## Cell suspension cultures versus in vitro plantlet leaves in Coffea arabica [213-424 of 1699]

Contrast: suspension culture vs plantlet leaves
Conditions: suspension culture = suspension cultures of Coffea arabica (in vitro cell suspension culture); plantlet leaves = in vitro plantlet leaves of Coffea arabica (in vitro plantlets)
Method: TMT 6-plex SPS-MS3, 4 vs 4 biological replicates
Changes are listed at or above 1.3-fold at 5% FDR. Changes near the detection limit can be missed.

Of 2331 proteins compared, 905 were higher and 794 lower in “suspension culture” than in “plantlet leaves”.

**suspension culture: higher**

| gene or accession | protein | organism | fold | same direction in | q |
| --- | --- | --- | --- | --- | --- |
| CDP02462 | L-ascorbate oxidase homolog |  | 4.1× | 4/4 | 4e-06 |
| CDP03213 | IAA-amino acid hydrolase ILR1-like 1 |  | 4.1× | 4/4 | 2e-06 |
| CDP17110 |  |  | 4.1× | 4/4 | 4e-08 |
| CDO98669 |  |  | 4.1× | 4/4 | 4e-05 |
| CDP07557 | Anthocyanidin 3-O-glucosyltransferase 5 |  | 4.1× | 4/4 | 3e-08 |
| CDP05012 | Cytochrome b5 isoform E |  | 4× | 4/4 | 2e-08 |
| CDP10280 | Probable aldo-keto reductase 2 |  | 4× | 4/4 | 8e-07 |
| CDP06456 | Pyruvate decarboxylase 1 |  | 3.9× | 4/4 | 1e-06 |
| CDP05926 | Proton pump-interactor 3B |  | 3.9× | 4/4 | 1e-08 |
| CDO98178 | Glycerol kinase |  | 3.9× | 4/4 | 2e-07 |
| CDP11250 | Glycine cleavage system H protein 2, mitochondrial |  | 3.9× | 4/4 | 1e-08 |
| CDP07882 | Premnaspirodiene oxygenase |  | 3.9× | 4/4 | 0.004 |
| CDP10817 |  |  | 3.9× | 4/4 | 1e-08 |
| CDO99115 | Stem-specific protein TSJT1 |  | 3.8× | 4/4 | 7e-05 |
| CDP07530 |  |  | 3.8× | 4/4 | 0.0002 |
| CDP18733 | Citrate synthase 5, mitochondrial |  | 3.8× | 4/4 | 1e-08 |
| CDP07753 |  |  | 3.8× | 4/4 | 8e-06 |
| CDP17111 |  |  | 3.7× | 4/4 | 7e-05 |
| CDP11536 |  |  | 3.7× | 4/4 | 8e-07 |
| CDP09514 |  |  | 3.7× | 4/4 | 5e-08 |
| CDO98355 |  |  | 3.6× | 4/4 | 3e-08 |
| CDP18238 | Universal stress protein PHOS34 |  | 3.6× | 4/4 | 9e-05 |
| CDP07006 | Protein argonaute 5 |  | 3.6× | 4/4 | 8e-08 |
| CDO98831 |  |  | 3.6× | 4/4 | 4e-06 |
| CDO97792 | Alanine aminotransferase 2, mitochondrial |  | 3.6× | 4/4 | 7e-07 |
| CDP10297 | Probable aldo-keto reductase 2 |  | 3.6× | 4/4 | 3e-08 |
| CDP01424 |  |  | 3.6× | 4/4 | 1e-05 |
| CDP11520 | Reticuline oxidase |  | 3.5× | 4/4 | 7e-07 |
| CDP16867 |  |  | 3.4× | 4/4 | 7e-08 |
| CDP00701 | Fructose-bisphosphate aldolase 3, chloroplastic |  | 3.4× | 4/4 | 7e-06 |
| CDP09731 | Alcohol dehydrogenase-like 7 |  | 3.4× | 4/4 | 0.0002 |
| CDP16888 |  |  | 3.4× | 4/4 | 1e-08 |
| CDP17748 | Nectarin-1 |  | 3.4× | 4/4 | 1e-06 |
| CDO99114 | Transmembrane emp24 domain-containing protein p24beta3 |  | 3.3× | 4/4 | 5e-08 |
| CDP21817 |  |  | 3.3× | 4/4 | 1e-08 |
| CDP21422 | Probable pectinesterase/pectinesterase inhibitor 7 |  | 3.3× | 4/4 | 5e-06 |
| CDP18184 |  |  | 3.3× | 4/4 | 5e-08 |
| CDP14135 | Zeatin O-glucosyltransferase |  | 3.3× | 4/4 | 6e-07 |
| CDP05480 | Probable glucan 1,3-alpha-glucosidase |  | 3.3× | 4/4 | 4e-06 |
| P08216 | Malate synthase, glyoxysomal | Cucumis sativus | 3.3× | 4/4 | 2e-06 |
| CDO96936 | Glycine-rich protein 2 |  | 3.3× | 4/4 | 4e-08 |
| CDP05954 |  |  | 3.2× | 4/4 | 0.0001 |
| CDO98048 | Acid phosphatase 1 |  | 3.2× | 4/4 | 8e-07 |
| CDP06904 | Uncharacterized protein At2g27730, mitochondrial |  | 3.2× | 4/4 | 1e-07 |
| CDP10303 | Probable aldo-keto reductase 2 |  | 3.2× | 4/4 | 3e-08 |
| CDP03080 |  |  | 3.2× | 4/4 | 0.002 |
| CDP15235 |  |  | 3.2× | 4/4 | 3e-08 |
| CDP06686 |  |  | 3.2× | 4/4 | 4e-06 |
| CDP07527 | Glucose-6-phosphate isomerase, cytosolic 1 |  | 3.2× | 4/4 | 2e-06 |
| CDP07317 | Dehydrin ERD14 |  | 3.2× | 4/4 | 1e-05 |
| CDP10287 | Probable aldo-keto reductase 2 |  | 3.1× | 4/4 | 2e-05 |
| CDP10756 | Premnaspirodiene oxygenase |  | 3.1× | 4/4 | 2e-08 |
| CDP10927 |  |  | 3.1× | 4/4 | 2e-08 |
| CDP22170 |  |  | 3.1× | 4/4 | 6e-08 |
| CDP02507 |  |  | 3.1× | 4/4 | 1e-05 |
| CDP18573 | Glucosidase 2 subunit beta |  | 3.1× | 4/4 | 0.0007 |
| CDP09510 |  |  | 3.1× | 4/4 | 0.006 |
| CDP21875 |  |  | 3.1× | 4/4 | 0.005 |
| CDP04933 | 26S proteasome regulatory subunit 6A homolog |  | 3.1× | 4/4 | 7e-07 |
| CDP02788 | 14-3-3-like protein GF14-C |  | 3.1× | 4/4 | 6e-06 |
| CDP17067 |  |  | 3.1× | 4/4 | 2e-08 |
| CDP19641 | 18.2 kDa class I heat shock protein |  | 3× | 4/4 | 0.0006 |
| CDP09749 |  |  | 3× | 4/4 | 3e-07 |
| CDP06650 |  |  | 3× | 4/4 | 3e-06 |
| CDP05567 | Probable L-gulonolactone oxidase 6 |  | 3× | 4/4 | 8e-05 |
| CDP14218 |  |  | 3× | 4/4 | 0.004 |
| CDP03645 |  |  | 3× | 4/4 | 2e-08 |
| CDP02294 | UDP-glucose 6-dehydrogenase 1 |  | 3× | 4/4 | 3e-05 |
| CDP03312 | Peroxisomal fatty acid beta-oxidation multifunctional protein AIM1 |  | 3× | 4/4 | 1e-07 |
| CDP07735 | DNA damage-repair/toleration protein DRT100 |  | 2.9× | 4/4 | 0.002 |
| CDP05639 | ABC transporter C family member 2 |  | 2.9× | 4/4 | 6e-06 |
| CDP03031 |  |  | 2.9× | 4/4 | 0.001 |
| CDP03757 | Uncharacterized protein At1g03900 |  | 2.9× | 4/4 | 2e-06 |
| CDP03557 |  |  | 2.9× | 4/4 | 0.0007 |
| CDP06551 | Universal stress protein PHOS32 |  | 2.9× | 4/4 | 4e-07 |
| CDP18893 | Phenylacetaldehyde reductase |  | 2.9× | 4/4 | 1e-06 |
| CDP18382 | Superoxide dismutase |  | 2.9× | 4/4 | 4e-06 |
| CDP18358 |  |  | 2.9× | 4/4 | 7e-06 |
| CDP01089 | Protein PHOSPHATE-INDUCED 1 |  | 2.9× | 4/4 | 1e-06 |
| CDP13375 | Glucose-6-phosphate 1-dehydrogenase, chloroplastic |  | 2.9× | 4/4 | 7e-07 |
| CDP17143 | Fructokinase-2 |  | 2.9× | 4/4 | 8e-06 |
| CDP18237 | Dihydrolipoyl dehydrogenase 1, chloroplastic |  | 2.8× | 4/4 | 1e-06 |
| CDO97662 | Methionine S-methyltransferase |  | 2.8× | 4/4 | 6e-06 |
| CDP06545 | 17.5 kDa class I heat shock protein |  | 2.8× | 4/4 | 3e-05 |
| CDP03347 | Aldehyde dehydrogenase family 2 member C4 |  | 2.8× | 4/4 | 1e-05 |
| ENO1 | Enolase 1, chloroplastic | Arabidopsis thaliana | 2.8× | 4/4 | 0.0005 |
| CDO98334 | Probable 3-hydroxyisobutyrate dehydrogenase-like 1, mitochondrial |  | 2.8× | 4/4 | 9e-06 |
| CDO99907 |  |  | 2.8× | 4/4 | 6e-07 |
| CDP06132 |  |  | 2.8× | 4/4 | 0.0004 |
| CDO99108 | 1,2-dihydroxy-3-keto-5-methylthiopentene dioxygenase 2 |  | 2.8× | 4/4 | 3e-08 |
| CDP10190 | Class V chitinase |  | 2.8× | 4/4 | 7e-08 |
| CDP10282 | Probable aldo-keto reductase 2 |  | 2.8× | 4/4 | 0.01 |
| CDP01046 |  |  | 2.8× | 4/4 | 4e-08 |
| CDP06763 |  |  | 2.8× | 4/4 | 2e-07 |
| CDP15892 | Acyl-coenzyme A oxidase 3, peroxisomal |  | 2.8× | 4/4 | 2e-07 |
| CDO99300 | Disease resistance RPP8-like protein 3 |  | 2.8× | 4/4 | 0.0001 |
| CDP09461 | DnaJ protein homolog |  | 2.8× | 4/4 | 4e-08 |
| CDP09210 | Asparagine synthetase [glutamine-hydrolyzing] |  | 2.8× | 4/4 | 5e-06 |
| CDP06805 |  |  | 2.7× | 4/4 | 7e-06 |
| CDP17235 | Importin subunit alpha-2 |  | 2.7× | 4/4 | 3e-07 |
| CDP02997 | Plasma membrane ATPase 2 |  | 2.7× | 4/4 | 3e-08 |
| CDP18705 |  |  | 2.7× | 4/4 | 0.0001 |
| CDP03518 |  |  | 2.7× | 4/4 | 5e-06 |
| CDP00580 |  |  | 2.7× | 4/4 | 3e-06 |
| CDP19815 |  |  | 2.7× | 4/4 | 3e-08 |
| CDP09035 | Heat shock 70 kDa protein 1 |  | 2.7× | 4/4 | 1e-07 |

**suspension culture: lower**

| id | protein | organism | fold | same direction in | q |
| --- | --- | --- | --- | --- | --- |
| CDP13574 | Phosphoglycerate kinase, chloroplastic |  | 12× | 4/4 | 3e-09 |
| CDP07025 |  |  | 12× | 4/4 | 2e-07 |
| CDP06894 | Germin-like protein 9-3 |  | 12× | 4/4 | 1e-06 |
| CDP10880 | Basic endochitinase |  | 12× | 4/4 | 1e-05 |
| rbcL | Ribulose bisphosphate carboxylase large chain | Eriodictyon californicum | 11× | 4/4 | 0.0002 |
| CDP05910 | Thioredoxin M4, chloroplastic |  | 11× | 4/4 | 2e-05 |
| psbD | Photosystem II D2 protein | Coffea arabica | 11× | 4/4 | 2e-07 |
| atpB | ATP synthase subunit beta, chloroplastic | Coffea arabica | 11× | 4/4 | 9e-06 |
| psbC | Photosystem II CP43 reaction center protein | Coffea arabica | 11× | 4/4 | 6e-05 |
| CDO98024 | Photosystem I reaction center subunit VI, chloroplastic |  | 11× | 4/4 | 4e-05 |
| CDP05208 | Remorin |  | 11× | 4/4 | 3e-06 |
| rbcL | Ribulose bisphosphate carboxylase large chain | Watsonia angusta | 11× | 4/4 | 8e-06 |
| CDP15251 | PsbP-like protein 1, chloroplastic |  | 11× | 4/4 | 9e-08 |
| CDO99520 | 30S ribosomal protein S5, chloroplastic |  | 11× | 4/4 | 0.0003 |
| CDP01104 | Thylakoid lumenal 29 kDa protein, chloroplastic |  | 11× | 4/4 | 4e-08 |
| CDP08004 | Calcium sensing receptor, chloroplastic |  | 11× | 4/4 | 1e-08 |
| rpl22 | Large ribosomal subunit protein uL22c | Coffea arabica | 11× | 4/4 | 2e-06 |
| CDP19694 |  |  | 11× | 4/4 | 1e-07 |
| CDO97534 | Probable plastid-lipid-associated protein 4, chloroplastic |  | 11× | 4/4 | 6e-08 |
| CDP14343 | Magnesium-protoporphyrin IX monomethyl ester [oxidative] cyclase 2, chloroplastic |  | 11× | 4/4 | 3e-05 |
| CDP02149 |  |  | 10× | 4/4 | 5e-07 |
| psbB | Photosystem II CP47 reaction center protein | Chlorokybus atmophyticus | 10× | 4/4 | 5e-05 |
| CDP10137 | Probable plastid-lipid-associated protein 13, chloroplastic |  | 10× | 4/4 | 0.0001 |
| CDP11114 | Probable plastid-lipid-associated protein 12, chloroplastic |  | 10× | 4/4 | 5e-07 |
| CDP13618 | Photosystem II 10 kDa polypeptide, chloroplastic |  | 10× | 4/4 | 3e-08 |
| CDP08335 |  |  | 10× | 4/4 | 3e-08 |
| CDP08258 | Glycine dehydrogenase (decarboxylating), mitochondrial |  | 10× | 4/4 | 1e-09 |
| CDP03668 | Chlorophyllase-1 |  | 10× | 4/4 | 9e-08 |
| CDP06184 |  |  | 10× | 4/4 | 2e-08 |
| CDP01546 |  |  | 10× | 4/4 | 2e-06 |
| CDP16234 | Fatty acid hydroperoxide lyase, chloroplastic |  | 10× | 4/4 | 8e-07 |
| CDP13794 |  |  | 9.9× | 4/4 | 8e-07 |
| CDP06329 | Chlorophyll a-b binding protein 21, chloroplastic |  | 9.9× | 4/4 | 3e-08 |
| CDP21402 | Elongation factor Tu, chloroplastic |  | 9.9× | 4/4 | 1e-09 |
| CDP10519 | Adenylate kinase 5, chloroplastic |  | 9.9× | 4/4 | 5e-06 |
| CDP17284 | Aspartyl protease AED3 |  | 9.7× | 4/4 | 1e-05 |
| CDP17822 | 50S ribosomal protein L1, chloroplastic |  | 9.6× | 4/4 | 2e-08 |
| CDP20929 |  |  | 9.5× | 4/4 | 1e-06 |
| CDO98954 | Pyruvate, phosphate dikinase, chloroplastic |  | 9.5× | 4/4 | 2e-07 |
| CDP09104 | Protein PLASTID TRANSCRIPTIONALLY ACTIVE 16, chloroplastic |  | 9.4× | 4/4 | 1e-09 |
| CDP02128 | Peptidyl-prolyl cis-trans isomerase CYP38, chloroplastic |  | 9.4× | 4/4 | 5e-07 |
| CDP06084 | Heme-binding-like protein At3g10130, chloroplastic |  | 9.2× | 4/4 | 8e-08 |
| CDP19204 | Magnesium-chelatase subunit ChlH, chloroplastic |  | 9.2× | 4/4 | 0.0003 |
| CDP16885 |  |  | 9.2× | 4/4 | 2e-08 |
| CDP10405 |  |  | 9.1× | 4/4 | 4e-07 |
| CDP20847 |  |  | 9.1× | 4/4 | 6e-07 |
| TUFA | Elongation factor Tu, chloroplastic | Glycine max | 9.1× | 4/4 | 2e-09 |
| CDO98023 | 30S ribosomal protein S17, chloroplastic |  | 9.1× | 4/4 | 0.0001 |
| CDP14514 | Protein HIGH CHLOROPHYLL FLUORESCENCE PHENOTYPE 244, chloroplastic |  | 9× | 4/4 | 1e-07 |
| CDP07719 | 30S ribosomal protein 2, chloroplastic |  | 9× | 4/4 | 2e-05 |
| CDP03634 | Ribosome-recycling factor, chloroplastic |  | 9× | 4/4 | 2e-07 |
| CDP06330 | Chlorophyll a-b binding protein 21, chloroplastic |  | 8.9× | 4/4 | 1e-08 |
| P49357 | Serine hydroxymethyltransferase 1, mitochondrial | Flaveria pringlei | 8.9× | 4/4 | 5e-08 |
| CDO99062 | Ferredoxin-3, chloroplastic |  | 8.9× | 4/4 | 2e-08 |
| XMT1 | 7-methylxanthosine synthase 1 | Coffea arabica | 8.9× | 4/4 | 9e-06 |
| CDO98727 | 30S ribosomal protein S1, chloroplastic |  | 8.8× | 4/4 | 2e-08 |
| psbE | Cytochrome b559 subunit alpha | Oenothera berteroana | 8.7× | 4/4 | 8e-09 |
| CDP06228 | PsbP domain-containing protein 6, chloroplastic |  | 8.7× | 4/4 | 1e-05 |
| CDO98297 |  |  | 8.6× | 4/4 | 3e-07 |
| CDP16182 | Bark storage protein A |  | 8.6× | 4/4 | 9e-06 |
| CDP01333 | Patatin-like protein 2 |  | 8.6× | 4/4 | 1e-07 |
| DXMT | 3,7-dimethylxanthine N-methyltransferase | Coffea arabica | 8.6× | 4/4 | 2e-06 |
| CDP15047 |  |  | 8.5× | 4/4 | 1e-06 |
| CDP01316 | Subtilisin-like protease SBT3 |  | 8.5× | 4/4 | 5e-05 |
| psbB | Photosystem II CP47 reaction center protein | Populus alba | 8.5× | 4/4 | 1e-05 |
| CDO98499 | Calcium sensing receptor, chloroplastic |  | 8.5× | 4/4 | 3e-07 |
| CDP08231 | Vacuolar-processing enzyme |  | 8.5× | 4/4 | 2e-07 |
| CDP21840 |  |  | 8.4× | 4/4 | 0.0002 |
| CDP09902 |  |  | 8.4× | 4/4 | 3e-08 |
| CDP20135 |  |  | 8.3× | 4/4 | 2e-06 |
| CDP01616 |  |  | 8.2× | 4/4 | 2e-08 |
| CDP04086 | Apyrase |  | 8.2× | 4/4 | 5e-07 |
| atpE | ATP synthase epsilon chain, chloroplastic | Coffea arabica | 8.2× | 4/4 | 4e-08 |
| CDP10829 | Endochitinase EP3 |  | 8.1× | 4/4 | 4e-08 |
| CDP00624 | 50S ribosomal protein L15, chloroplastic |  | 8.1× | 4/4 | 1e-05 |
| CDP01168 | ATP synthase delta chain, chloroplastic |  | 8× | 4/4 | 1e-05 |
| CDP08481 | Serine--glyoxylate aminotransferase |  | 8× | 4/4 | 5e-07 |
| CDP05852 | Chlorophyll a-b binding protein of LHCII type III, chloroplastic |  | 7.9× | 4/4 | 2e-08 |
| psaB | Photosystem I P700 chlorophyll a apoprotein A2 | Coffea arabica | 7.9× | 4/4 | 4e-06 |
| CDP04159 | Phosphoglycolate phosphatase 1A, chloroplastic |  | 7.8× | 4/4 | 4e-07 |
| CDP11022 |  |  | 7.8× | 4/4 | 1e-08 |
| CDP12299 |  |  | 7.8× | 4/4 | 6e-06 |
| CDP07798 | Ferredoxin-thioredoxin reductase, variable chain |  | 7.8× | 4/4 | 3e-08 |
| atpA | ATP synthase subunit alpha, chloroplastic | Lemna minor | 7.7× | 4/4 | 6e-06 |
| P81664 | Phosphoribulokinase | Pinus pinaster | 7.7× | 4/4 | 3e-07 |
| CDO97577 | Ferredoxin, chloroplastic |  | 7.7× | 4/4 | 2e-08 |
| CDP15270 | Probable pectinesterase/pectinesterase inhibitor 40 |  | 7.6× | 4/4 | 2e-06 |
| GLN2 | Glutamine synthetase, chloroplastic | Brassica napus | 7.6× | 4/4 | 2e-05 |
| CDP06976 | 2-carboxy-D-arabinitol-1-phosphatase |  | 7.6× | 4/4 | 7e-05 |
| CDP03042 | Peroxiredoxin Q, chloroplastic |  | 7.5× | 4/4 | 5e-06 |
| CDP10189 | Class V chitinase |  | 7.5× | 4/4 | 0.003 |
| atpA | ATP synthase subunit alpha, chloroplastic | Coffea arabica | 7.4× | 4/4 | 3e-08 |
| CDP18827 |  |  | 7.4× | 4/4 | 0.0001 |
| CDP08838 | Remorin |  | 7.4× | 4/4 | 2e-06 |
| CDO98455 | Protein ASPARTIC PROTEASE IN GUARD CELL 1 |  | 7.4× | 4/4 | 0.0005 |
| CDO97302 |  |  | 7.3× | 4/4 | 1e-05 |
| CDO96991 | Fructose-bisphosphate aldolase 2, chloroplastic |  | 7.3× | 4/4 | 4e-08 |
| CDP20020 | Rhodanese-like domain-containing protein 9, chloroplastic |  | 7.2× | 4/4 | 0.0005 |
| CDP15947 | Peroxidase 4 |  | 7.2× | 4/4 | 0.0001 |
| CDP19988 | Basic endochitinase |  | 7.2× | 4/4 | 4e-06 |
| CDP21564 | Aquaporin PIP2-7 |  | 7.2× | 4/4 | 0.0004 |
| CDP14328 | Photosynthetic NDH subunit of subcomplex B 2, chloroplastic |  | 7.1× | 4/4 | 6e-06 |
| CDP13862 | Superoxide dismutase |  | 7× | 4/4 | 1e-07 |
| CDP17035 | Protein translocase subunit SecA, chloroplastic |  | 6.9× | 4/4 | 3e-07 |
| P12782 | Phosphoglycerate kinase, chloroplastic | Triticum aestivum | 6.8× | 4/4 | 7e-06 |
| CDP20151 | Cytosolic sulfotransferase 15 |  | 6.8× | 4/4 | 0.005 |